## Small molecules identified in a commercial teriyaki sauce by LC-MS/MS

A commercial teriyaki sauce was extracted with ethanol and analysed by reversed-phase liquid chromatography with tandem mass spectrometry in positive ion mode. Teriyaki sauce is a mixed condiment, usually based on fermented soy sauce and sweetened rice wine and often seasoned with ginger and garlic. Compounds were named by library matching of fragment spectra, so the list is far from complete.

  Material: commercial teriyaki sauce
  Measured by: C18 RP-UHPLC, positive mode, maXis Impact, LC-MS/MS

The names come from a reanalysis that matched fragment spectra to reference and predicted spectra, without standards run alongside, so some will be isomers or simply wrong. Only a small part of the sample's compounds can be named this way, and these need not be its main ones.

  1-beta-D-Glucopyranosyl-tryptophan
  6-Gingerol
  Feruloyltyramine
  Glutamyl-S-allylcysteine
  Phenylalanine
  pyroGlu-Pro
  Riboflavin
  Tetrahydroharman-3-carboxylic acid
  Tryptophan
  Tyrosyl-proline
  Valylproline

The identifications reflect the mixed recipe. 6-Gingerol is the main pungent compound of ginger and glutamyl-S-allylcysteine is a garlic sulfur compound. Short proline-containing dipeptides and tetrahydroharman-3-carboxylic acid are typical of fermented soy products.